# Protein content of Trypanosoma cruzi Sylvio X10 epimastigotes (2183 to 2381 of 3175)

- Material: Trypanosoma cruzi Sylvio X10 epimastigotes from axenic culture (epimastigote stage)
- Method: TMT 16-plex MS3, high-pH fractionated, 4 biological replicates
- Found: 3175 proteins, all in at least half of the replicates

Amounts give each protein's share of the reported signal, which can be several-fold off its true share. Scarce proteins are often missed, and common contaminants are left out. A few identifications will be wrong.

rank	gene	protein_name	share (ppm)
2183	C4B63_4g118	Hsp70 protein	61
2184	TCDM_00555	IQ calmodulin-binding protein	61
2185	C4B63_26g267	Sulfhydryl oxidase	61
2186	C3747_136g78	Ras-related protein Rab-14	61
2187	TCDM_02010	Uncharacterized protein	61
2188	C4B63_9g517	Putative methionyl-tRNA formyltransferase	61
2189	TCDM_00274	Flagellum attachment zone protein 19	61
2190	TCDM_03134	EF-hand domain-containing protein	61
2191	C4B63_21g53	Putative RNA-binding protein	61
2192	TCDM_04768	dihydrolipoyllysine-residue acetyltransferase	61
2193	C3747_105g771c	Putative 40S ribosomal protein S33	61
2194	C4B63_6g499	Protein kinase domain-containing protein	60
2195	TCDM_04779	Chromatin binding protein	60
2196	TCDM_02250	Uncharacterized protein	60
2197	C4B63_12g192	Uncharacterized protein	60
2198	Tc00.1047053510329.170	Importin N-terminal domain-containing protein	60
2199	TCDM_13796	Transcription initiation protein	60
2200	TCDM_03499	Defective in cullin neddylation protein	60
2201	C4B63_28g148	Putative DnaJ chaperone protein	60
2202	C3747_33g87	Centrin-3	60
2203	C3747_1g162	Uncharacterized protein	60
2204	C3747_264g14	Putative ABC transporter	60
2205	C4B63_48g114	MORN repeat-containing protein	60
2206	TCDM_06824	Carnitine O-palmitoyltransferase II	60
2207	C4B63_293g10	Protein MAK16 homolog	60
2208	Tc00.1047053509749.33	60S ribosomal protein L29	60
2209	C4B63_143g33	Putative inorganic polyphosphate/ATP-NAD kinase	60
2210	Tc00.1047053508649.5	Tryparedoxin peroxidase, putative	60
2211	C4B63_61g142	Uncharacterized protein	60
2212	C3747_14g68	Multicopper oxidase	59
2213	C4B63_90g47	Non-canonical E2 ubiquitin-conjugating enzyme C-terminal domain-containing protein	59
2214	C4B63_42g80	Succinate dehydrogenase assembly factor 2, mitochondrial	59
2215	C4B63_189g13	Putative surface antigen 2 (CA-2)	59
2216	C4B63_10g126	Uncharacterized protein	59
2217	C4B63_214g13	Putative UDP-Gal or UDP-GlcNAc-dependent glycosyltransferase	59
2218	TCDM_06797	Uncharacterized protein	59
2219	C3747_18g185	Uncharacterized protein	59
2220	C4B63_48g121	Conserved oligomeric Golgi complex subunit 3	59
2221	Tc00.1047053510897.6	Dynein light chain	59
2222	C4B63_18g153	T-complex protein 11	59
2223	Tc00.1047053508321.60	Dynamin N-terminal domain-containing protein	58
2224	C4B63_13g160	Putative 6-phosphofructo-2-kinase/fructose-2,6-bisphosphatase, putative	58
2225	TCDM_02172	Replication factor C	58
2226	TCDM_01947	ABC transporter	58
2227	C4B63_2g152	Chromosome passenger complex (CPC) protein INCENP N terminal	58
2228	C3747_26g205	Uncharacterized protein	58
2229	C4B63_48g23	nicotinate phosphoribosyltransferase	58
2230	TCDM_00143	Uncharacterized protein	58
2231	C3747_43g219	Major facilitator superfamily domain-containing protein 1	58
2232	C4B63_70g59	MYH7B protein	58
2233	MOQ_005266	E3 ubiquitin-protein ligase	58
2234	C4B63_39g350	Membrane-bound acid phosphatase 2	58
2235	TCDM_07522	C2H2-type domain-containing protein	58
2236	TCDM_02263	3-hydroxyisobutyryl-CoA hydrolase	58
2237	C4B63_18g240	Uncharacterized protein	57
2238	TCDM_10094	Nucleoporin NSP1-like C-terminal domain-containing protein	57
2239	Tc00.1047053509455.114	Uncharacterized protein	57
2240	C4B63_80g4	Unconventional myosin	57
2241	C4B63_118g20	Putative retrotransposon hot spot (RHS) protein	57
2242	TCDM_07072	tRNA 4-demethylwyosine synthase (AdoMet-dependent)	57
2243	TCDM_11325	Hexosyltransferase	57
2244	TCDM_03219	Uncharacterized protein	57
2245	ECC02_002246	3-oxo-5-alpha-steroid	57
2246	Tc00.1047053506263.40	ESCRT-II complex subunit VPS22	57
2247	C4B63_119g34	Putative retrotransposon hot spot (RHS) protein	57
2248	C4B63_13g297	Putative Axonemal inner arm dynein light chain	57
2249	TCDM_07356	Uncharacterized protein	57
2250	TCDM_14191	Ribosomal protein L37	57
2251	C4B63_42g250	Guanine nucleotide-binding protein subunit beta-like protein	57
2252	C4B63_70g48	Putative cystathionine beta-synthase	57
2253	C4B63_192g14	OCRE domain-containing protein	57
2254	C4B63_11g16	Transmembrane protein	57
2255	Tc00.1047053509213.50	PRA1 family protein	57
2256	MOQ_008400	G domain-containing protein	56
2257	C4B63_208g24	Putative nucleoporin (NUP54/57)	56
2258	C4B63_173g8	Putative small GTP-binding protein RAB6	56
2259	C3747_87g71	Uncharacterized protein	56
2260	C4B63_11g18	Elongation factor 2	56
2261	C3747_15g227	Proteasome activator complex subunit 4 C-terminal domain-containing protein	56
2262	Tc00.1047053511807.50	Uncharacterized protein	56
2263	Tc00.1047053507625.183	Longin domain-containing protein	56
2264	C4B63_17g108	Putative ABC transporter	56
2265	C4B63_6g259	Translation initiation factor eIF2B subunit gamma	56
2266	C4B63_2g33	FCP1 homology domain-containing protein	56
2267	C3747_20g46	Putative TLP18.3, Psb32 and MOLO-1 founding proteins of phosphatase	56
2268	TCDM_04724	Endonuclease/exonuclease/phosphatase domain-containing protein	56
2269	C3747_47g127	Uncharacterized protein	56
2270	C4B63_267g12	Pre-mRNA-splicing factor 38 C-terminal domain-containing protein	56
2271	C4B63_78g28	RNA-binding protein	56
2272	TCDM_13998	Uncharacterized protein	56
2273	C4B63_78g45	EF-hand domain-containing protein	55
2274	C3747_3g51	Radial spoke protein 11	55
2275	C3747_71g118	Uncharacterized protein	55
2276	TCDM_08622	Abnormal spindle-like microcephaly-associated protein ASH domain-containing protein	55
2277	C3747_42g157	mitogen-activated protein kinase kinase	55
2278	TCDM_13774	Uncharacterized protein	55
2279	C4B63_50g6	Conserved oligomeric Golgi complex subunit 7	55
2280	C3747_159g77	Opioid growth factor receptor (OGFr) conserved domain-containing protein	55
2281	C3747_158g74	NUP-1 protein	55
2282	C3747_21g175	Uncharacterized protein	55
2283	C4B63_104g83	Putative adrenodoxin	55
2284	Tc00.1047053509671.110	Uncharacterized protein	55
2285	C4B63_57g79	COP9 signalosome complex subunit 12	55
2286	C3747_19g126	Putative NADH dehydrogenase	55
2287	TCDM_03810	Leucine-rich repeat protein	55
2288	M4H1Y0	Ubiquitin hydrolase	55
2289	TCDM_08190	Uncharacterized protein	55
2290	Tc00.1047053510187.240	SAM-dependent MTase RsmB/NOP-type domain-containing protein	55
2291	C4B63_148g33	Uncharacterized protein	55
2292	Tc00.1047053509979.90	60S ribosomal protein L35, putative	55
2293	C4B63_47g87	Uncharacterized protein	55
2294	TCDM_08492	BRCT domain-containing protein	55
2295	Tc00.1047053511815.50	C3H1-type domain-containing protein	54
2296	C4B63_7g203	Putative antigenic protein	54
2297	TCDM_02399	Dolichyl-P-Man:GDP-ManGlcNAc2-PP-dolichyl beta-1,4-mannosyltransferase	54
2298	C4B63_55g91	WW domain-containing protein	54
2299	TCDM_04969	CNH domain-containing protein	54
2300	C3747_25g32	Glycosyl hydrolase	54
2301	Tc00.1047053507521.30	Multifunctional methyltransferase subunit TRM112	54
2302	Tc00.1047053508919.50	Inosine/uridine-preferring nucleoside hydrolase domain-containing protein	54
2303	C4B63_8g500	sphingosine kinase	54
2304	C4B63_340g16	Fatty acyl-CoA reductase	54
2305	C4B63_160g6	Putative poly(A)-specific ribonuclease PARN	54
2306	TCDM_03980	Mucin-like glycoprotein	54
2307	C4B63_201g21	Putative retrotransposon hot spot (RHS) protein	54
2308	C4B63_93g75	CHORD domain-containing protein	54
2309	TCDM_07411	Protein kinase domain-containing protein	54
2310	TCDM_06835	Uncharacterized protein	54
2311	TCDM_06905	tRNA (guanine(26)-N(2))-dimethyltransferase	54
2312	C4B63_148g34	Putative pumilio/PUF RNA binding protein 7	53
2313	Tc00.1047053510655.40	Uncharacterized protein	53
2314	MOQ_001192	Proteasome subunit beta	53
2315	C4B63_356g4	Hexosyltransferase	53
2316	C3747_44g138	inositol-polyphosphate 5-phosphatase	53
2317	C3747_193g57	Solanesyl-diphosphate synthase	53
2318	C4B63_137g9	IQ calmodulin-binding motif containing protein	53
2319	MOQ_009391	Cysteine proteinase, putative	53
2320	C3747_435g2	Uncharacterized protein	53
2321	C4B63_4g269	Uncharacterized protein	53
2322	C4B63_6g409	Uncharacterized protein	53
2323	C4B63_31g220	Uncharacterized protein	53
2324	C4B63_23g218	Uncharacterized protein	53
2325	TCDM_09282	Uncharacterized protein	53
2326	Tc00.1047053504167.40	Ubiquitin fusion degradation protein, putative	53
2327	C3747_10g228	Zinc finger, MYND-type containing 10	53
2328	C4B63_16g293	Putative inositol 1,4,5-trisphosphate receptor	53
2329	C4B63_235g5	Ubiquinone biosynthesis protein COQ4 homolog, mitochondrial	53
2330	TCDM_05764	protein-synthesizing GTPase	53
2331	C4B63_40g52	Tetratricopeptide SHNi-TPR domain-containing protein	53
2332	C4B63_76g32	Putative guide RNA associated protein, GAP2	53
2333	TCDM_03072	Uncharacterized protein	52
2334	C4B63_19g123	Putative RNA-binding protein	52
2335	Tc00.1047053507949.50	Uncharacterized protein	52
2336	C4B63_16g176	Neutral sphingomyelinase activation associated factor-like protein	52
2337	Tc00.1047053506733.50	Actin-like protein, putative	52
2338	C4B63_42g269	Putative retrotransposon hot spot protein (RHS,)	52
2339	C3747_148g106	Uncharacterized protein	52
2340	Tc00.1047053507915.5	Glutaminyl-tRNA synthetase, putative	52
2341	C4B63_53g216	Putative retrotransposon hot spot (RHS) protein	52
2342	TCDM_04168	RING-type E3 ubiquitin transferase	52
2343	TCDM_00928	Uncharacterized protein	52
2344	TCDM_05287	Uncharacterized protein	52
2345	C4B63_427g1	Ribosome recycling factor domain-containing protein	52
2346	Tc00.1047053509023.190	Uncharacterized protein	52
2347	C4B63_45g139	non-specific serine/threonine protein kinase	52
2348	TCDM_14108	Arf-GAP domain-containing protein	52
2349	TCDM_04573	Uncharacterized protein	52
2350	TCDM_08112	Protein transport protein Sec24C	52
2351	TCDM_02249	Golgi SNARE protein	52
2352	C4B63_2g732	Uncharacterized protein	51
2353	C3747_100g81	Uncharacterized protein	51
2354	C4B63_137g49	Uncharacterized protein	51
2355	TCDM_05753	AAA ATPase	51
2356	C3747_1g172	Protein kinase A catalytic subunit 3	51
2357	TCDM_10294	Transcription elongation factor SPT6	51
2358	TCDM_05710	Uncharacterized protein	51
2359	TCDM_00901	Copper homeostasis protein cutC homolog	51
2360	C4B63_20g154	Flagellar Member 7	51
2361	C4B63_54g80	Uncharacterized protein	51
2362	Tc00.1047053510445.61	Rhodanese domain-containing protein	51
2363	TCDM_04294	Uncharacterized protein	51
2364	Tc00.1047053511907.70	Short chain dehydrogenase/reductase, putative	51
2365	C3747_284g156c	Putative RNA-binding protein	51
2366	TCDM_09119	GDP-L-fucose synthase	51
2367	C3747_136g569c	Uncharacterized protein	51
2368	C3747_19g75	Mitochondrial RNA binding protein	51
2369	TCDM_01846	Uncharacterized protein	51
2370	TCDM_03841	Coatomer subunit delta	51
2371	TCDM_03843	Cyclophilin	51
2372	C3747_20g38	Tetratricopeptide repeat protein 29	50
2373	C4B63_21g249	Putative nucleoside phosphatase	50
2374	C4B63_54g186	Putative retrotransposon hot spot (RHS) protein	50
2375	C4B63_22g87	Transcription elongation factor 1 homolog	50
2376	C4B63_14g26	Small G-protein	50
2377	PZFP1	Poly-zinc finger protein 1	50
2378	C4B63_41g197	Integral membrane bound transporter domain-containing protein	50
2379	C3747_89g850c	Small nuclear ribonucleoprotein E	50
2380	TCDM_00165	Peroxin 19	50
2381	C4B63_19g198	Ribokinase	50